Title: Coproporphyrinogen III oxidase (SCO6041) in Streptomyces coelicolor

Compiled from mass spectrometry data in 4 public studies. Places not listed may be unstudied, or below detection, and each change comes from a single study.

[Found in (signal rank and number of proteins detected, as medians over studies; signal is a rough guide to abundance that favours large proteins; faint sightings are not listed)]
- cultured cells: rank 800 of 1800 (3 studies, 310 to 840)

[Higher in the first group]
- 41 h vs 29 h after inoculation (after vs before phosphate depletion) [mycelium of Streptomyces coelicolor M145 from batch fermentations]: 1.5× (n=3)
- strain 2H1A vs wild type [Streptomyces coelicolor colonies grown on SFM agar]: 1.9× (n=3)
- strain 2H1I vs wild type [Streptomyces coelicolor colonies grown on SFM agar]: 1.9× (n=3)
- strain 8H1B vs wild type [Streptomyces coelicolor colonies grown on SFM agar]: 4.6× (n=3)
- strain 9H1A vs wild type [Streptomyces coelicolor colonies grown on SFM agar]: 1.9× (n=3)
- strain 9H1B vs wild type [Streptomyces coelicolor colonies grown on SFM agar]: 6.1× (n=3)

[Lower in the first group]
- M1152 vs M145 at 33 h after inoculation [mycelium of Streptomyces coelicolor M1152 from batch fermentations vs mycelium of Streptomyces coelicolor M145 from batch fermentations]: 3.9× (n=3)